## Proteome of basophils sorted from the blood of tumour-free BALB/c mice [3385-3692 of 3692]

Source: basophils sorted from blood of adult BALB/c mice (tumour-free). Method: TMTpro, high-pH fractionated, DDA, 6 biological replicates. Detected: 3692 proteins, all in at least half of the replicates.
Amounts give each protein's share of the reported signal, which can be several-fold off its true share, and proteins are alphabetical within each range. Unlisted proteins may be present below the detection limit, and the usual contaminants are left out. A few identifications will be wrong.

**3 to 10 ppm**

| gene | accession |
| --- | --- |
| Aaas | P58742 |
| Abcc1 | O35379 |
| Actr8 | Q8R2S9 |
| Ahsg | P29699 |
| Aif1 | O70200 |
| Akna | Q80VW7 |
| Ap3m2 | Q8R2R9 |
| Apoo | Q9DCZ4 |
| Arfip1 | G5E8V9 |
| Arhgap6 | O54834 |
| Arl6ip4 | Q9JM93 |
| Arsa | P50428 |
| Atxn1 | J3QPR1 |
| Atxn2 | E9QM77 |
| Aven | Q9D9K3 |
| Bicd2 | Q921C5 |
| Bnip1 | Q6QD59 |
| Bpnt2 | Q80V26 |
| Bzw2 | Q91VK1 |
| C1galt1 | Q9JJ06 |
| Camk2d | A0A0G2JGS4 |
| Ccpg1 | D3Z7R9 |
| Cd1d1 | A0A0R4J090 |
| Cdc23 | A0A0R4J1W7 |
| Cdk12 | Q14AX6 |
| Cdk5 | P49615 |
| Ceacam1 | P31809 |
| Cep192 | E9Q4Y4 |
| Ciao2b | Q9D187 |
| Clec1b | Q9JL99 |
| Clec2d | Q91V08 |
| Cmip | Q9D486 |
| Commd1 | Q8VI86 |
| Cops8 | Q8VBV7 |
| Crebbp | F8VPR5 |
| Ctso | Q8BM88 |
| Cyb5r1 | Q9DB73 |
| Dap3 | G3X9M0 |
| Dcp1a | Q91YD3 |
| Ddx54 | Q8K4L0 |
| Dnaja4 | Q9JMC3 |
| Dnttip2 | Q8R2M2 |
| Dpysl3 | E9PWE8 |
| Dus3l | A0A0R4IZY9 |
| Eef1a2 | P62631 |
| Elf1 | Q60775 |
| Emc7 | Q9EP72 |
| Eps8l2 | Q99K30 |
| Exoc6 | A0A5F8MP92 |
| Exog | Q8C163 |
| Exosc6 | Q8BTW3 |
| Fchsd1 | Q6PFY1 |
| Fgr | P14234 |
| Fscn1 | Q61553 |
| Gabarapl2 | P60521 |
| Gabpb2 | P81069 |
| Gcc1 | Q9D4H2 |
| Gga3 | Q8BMI3 |
| Gigyf1 | Q99MR1 |
| Gmeb2 | P58929 |
| Gmip | Q6PGG2 |
| Golph3l | H3BJ07 |
| Gramd1b | D3YWR0 |
| H2bc18 | Q64525 |
| Hars2 | Q99KK9 |
| Hs1bp3 | Q3TC93 |
| Hspa13 | Q8BM72 |
| Hypk | A0A8Q0PQH5 |
| Ifi203 | E9QAN9 |
| Impdh1 | F7DEU6 |
| Ints14 | Q8R3P6 |
| Ints7 | A0A0R4J0E4 |
| Isoc1 | Q91V64 |
| Itgav | P43406 |
| Kif2c | Q922S8 |
| Kif3a | B1AQZ2 |
| Lamtor1 | Q9CQ22 |
| Las1l | A2BE28 |
| Lemd2 | Q6DVA0 |
| Lilrb4b | Q61450 |
| Maip1 | Q8BHE8 |
| Map4k1 | P70218 |
| Mapk9 | Q9WTU6 |
| Mdm1 | Q9D067 |
| Metap1 | Q8BP48 |
| Mlx | A2BFB0 |
| Mlycd | Q99J39 |
| Mmut | P16332 |
| Mycbp2 | Q7TPH6 |
| Myo1e | E9Q634 |
| Nccrp1 | A0A0A0MQ97 |
| Nfs1 | Q9Z1J3 |
| Npc1 | O35604 |
| Nsdhl | Q9R1J0 |
| Nup188 | Q6ZQH8 |
| Ocrl | Q6NVF0 |
| P01787 | P01787 |
| Pabpc1l | A2A5N3 |
| Parp4 | E9PYK3 |
| Pcnt | F8VPV0 |
| Pi4kb | Q8BKC8 |
| Pla2g7 | Q60963 |
| Poglut2 | Q9JHP7 |
| Polr2d | Q9D7M8 |
| Potefam1 | A0A8V5KX55 |
| Ppp1r2 | Q9DCL8 |
| Ppp2r5d | Q7TNL5 |
| Ppp3cb | P48453 |
| Ppp4r3b | Q922R5 |
| Prim2 | P33610 |
| Prkar2a | Q8K1M3 |
| Ptpn23 | Q6PB44 |
| Ranbp9 | E9Q5D6 |
| Raph1 | F2Z3U3 |
| Rassf4 | Q8CB96 |
| Rbks | Q8R1Q9 |
| Rbmx2 | Q8R0F5 |
| Rbpms | Q9WVB0 |
| Rfc1 | Q5U4B1 |
| Rhof | Q8BYP3 |
| Rhot1 | Q8BG51 |
| Rmdn3 | Q3UJU9 |
| Rras | P10833 |
| Rsf1 | E9PWW9 |
| Rsrc2 | S4R2L4 |
| Rwdd1 | Q9CQK7 |
| S100a14 | Q9D2Q8 |
| Serpinb13 | Q8CDC0 |
| Sfr1 | Q8BP27 |
| Skic2 | Q6NZR5 |
| Smc5 | Q8CG46 |
| Smg1 | Q8BKX6 |
| Snx9 | Q91VH2 |
| Spen | Q62504 |
| Srgap2 | Q91Z67 |
| St3gal1 | P54751 |
| Stx2 | Q00262 |
| Sugp1 | Q8CH02 |
| Tbc1d22a | Q8R5A6 |
| Tbl2 | Q9R099 |
| Tmem51 | Q99LG1 |
| Tmem59 | Q9QY73 |
| Tomm22 | Q9CPQ3 |
| Trappc10 | Q3TLI0 |
| Tsc22d3 | Q9Z2S7 |
| Tubb4a | Q9D6F9 |
| Tymp | Q99N42 |
| Ubap2 | Q91VX2 |
| Ubash3b | Q8BGG7 |
| Ube2v2 | Q9D2M8 |
| Ube4a | G3X9Y5 |
| Urod | P70697 |
| Usp19 | A0A991ELD7 |
| Wdr81 | K4DI77 |
| Wls | Q6DID7 |
| Wrnip1 | Q91XU0 |
| Zc3hc1 | Q80YV2 |
| Zfp91 | Q62511 |
| Znf385a | Q8VD12 |

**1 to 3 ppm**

| gene name | accession |
| --- | --- |
| Abcf3 | Q8K268 |
| Aff4 | Q9ESC8 |
| Afg3l1 | Q920A7 |
| Ap1s3 | Q7TN05 |
| Apip | Q9WVQ5 |
| Atf7 | Q3TZR9 |
| Atp4a | Q64436 |
| Atp6v0a2 | P15920 |
| Bag3 | Q9JLV1 |
| Bcar3 | Q9QZK2 |
| Bcl7c | A0A0U1RNX8 |
| Bmp2k | Q91Z96 |
| Btnl10 | Q9JK39 |
| C4a | A0AAQ4VMX2 |
| Camp | P51437 |
| Cbl | P22682 |
| Cdc16 | Q8R349 |
| Cdc26 | Q99JP4 |
| Cntrl | A2AL36 |
| Cog2 | Q921L5 |
| Cracd | A0A5F8MPP1 |
| Csf2rb | P26955 |
| Cyth3 | O08967 |
| Dmxl2 | B0V2P5 |
| Dnajb9 | Q9QYI6 |
| Fbxo38 | Q8BMI0 |
| Fcgr4 | A0A0B4J1G0 |
| Fcgrt | Q6PKB0 |
| Gbp6 | A0A0G2JDV3 |
| Gbp9 | Q8BTS3 |
| Gfm1 | Q8K0D5 |
| Gm5431 | Q5NCB3 |
| Gpatch8 | A2A6A1 |
| Gtf3c1 | Q8K284 |
| Hat1 | A2ATU9 |
| Hck | F6UND7 |
| Hmgcs1 | Q8JZK9 |
| Itga5 | P11688 |
| Kif21b | Q9QXL1 |
| Klc4 | Q9DBS5 |
| Kyat3 | Q71RI9 |
| Larp4 | G3X9Q6 |
| Lbh | Q9CX60 |
| Ldlrap1 | Q8C142 |
| Lin7c | O88952 |
| Ltbp1 | A0A3Q4EGK3 |
| Lxn | P70202 |
| Mafk | Q61827 |
| Man2a2 | Q8BRK9 |
| Map2k6 | P70236 |
| Map3k7 | Q923A8 |
| Map4k2 | Q61161 |
| Map7d1 | A2AJI0 |
| Men1 | A0A0R4J1I3 |
| Micu2 | Q8CD10 |
| Mlf2 | Q99KX1 |
| Mmp9 | P41245 |
| Mocos | Q14CH1 |
| Mrps26 | Q80ZS3 |
| Mta1 | Q8K4B0 |
| Mtmr9 | Q9Z2D0 |
| Mtor | Q9JLN9 |
| Mx2 | Q9WVP9 |
| Myo10 | F8VQB6 |
| Naa35 | Q6PHQ8 |
| Nfxl1 | E9Q8I7 |
| Notch1 | Q01705 |
| Osbpl11 | G5E8A0 |
| Pan3 | Q640Q5 |
| Pde6d | O55057 |
| Pfkm | P47857 |
| Phf2 | Q9WTU0 |
| Pi16 | Q9ET66 |
| Pnkd | A0A0R4J1J1 |
| Polr2m | A0A3B2WBC6 |
| Ppan | Q91YU8 |
| Prdx6b | Q8BG37 |
| Prpf39 | E9QJV4 |
| Prune1 | Q8BIW1 |
| Pus7l | Q8CE46 |
| Q9D7E4 | Q9D7E4 |
| Rab13 | Q9DD03 |
| Rab22a | P35285 |
| Rexo4 | Q6PAQ4 |
| Ripk2 | P58801 |
| Rnf126 | Q91YL2 |
| Rnf130 | A0A571BES6 |
| Rpap3 | Q9D706 |
| Rprd2 | Q6NXI6 |
| Rreb1 | Q3UH06 |
| Saa1 | P05366 |
| Saa2 | P05367 |
| Sbno1 | B2RRI2 |
| Sdcbp | O08992 |
| Sdr39u1 | Q5M8N4 |
| Sidt2 | Q8CIF6 |
| Smad2 | Q62432 |
| Snx30 | Q8CE50 |
| Snx4 | Q91YJ2 |
| Soat2 | O88908 |
| Sort1 | Q6PHU5 |
| Spg21 | Q9CQC8 |
| Sptbn2 | Q68FG2 |
| Stat4 | P42228 |
| Stxbp1 | O08599 |
| Suds3 | A0A0R4J243 |
| Sumf1 | Q8R0F3 |
| Taok1 | Q5F2E8 |
| Taok2 | Q6ZQ29 |
| Tfe3 | A2AEW1 |
| Tmem168 | Q91VX9 |
| Tnfrsf26 | P83626 |
| Tubb2a | Q7TMM9 |
| Tubgcp3 | P58854 |
| Ubn1 | Q4G0F8 |
| Ubp1 | Q811S7 |
| Uckl1 | Q91YL3 |
| Wdhd1 | A0A2K6EDP7 |
| Ybx3 | Q9JKB3 |
| Znfx1 | Q8R151 |

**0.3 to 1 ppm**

| gene | accession |
| --- | --- |
| Acod1 | A0A0R4J027 |
| Actg1 | P63260 |
| Agpat1 | A0A0R4J263 |
| Arfgef2 | A2A5R2 |
| Cd163 | Q2VLH6 |
| Churc1 | Q6DG52 |
| Eif2b4 | D3Z780 |
| Eif4ebp1 | Q60876 |
| Fahd1 | A0AAG1ESS4 |
| Fbxo3 | Q9DC63 |
| Ifi205a | Q8CGE8 |
| Kif1b | A0A5F8MPF0 |
| Klhdc4 | G3X961 |
| Kmt2b | F8WJ40 |
| Kpna6 | O35345 |
| N4bp2 | F8VQG7 |
| Naxd | K3W4M4 |
| Nol8 | E9QKD1 |
| Ppp2r2d | Q925E7 |
| Scaf1 | Q5U4C3 |
| Sgpp1 | Q9JI99 |
| Slu7 | Q8BHJ9 |
| Tor1aip2 | Q8BYU6 |
| Ube2r2 | Q6ZWZ2 |
| Wdr36 | Q3TAQ9 |

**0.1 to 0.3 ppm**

| gene | protein id |
| --- | --- |
| Eif2b3 | B1AUN2 |
| Nfkb2 | Q9WTK5 |
| Slc12a4 | F8WIJ0 |
| Wdfy4 | E9Q2M9 |